# Danio rerio carbohydrate kinase domain containing (carkd) [ENSDARP00000107908]

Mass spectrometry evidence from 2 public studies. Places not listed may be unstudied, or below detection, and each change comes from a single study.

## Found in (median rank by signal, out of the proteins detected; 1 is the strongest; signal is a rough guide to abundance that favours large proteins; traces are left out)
- larva; rank 2900 of 6000 (1 study)
- ventricle; rank 2800 of 5000 (1 study)
- atrium; rank 3200 of 5300 (1 study)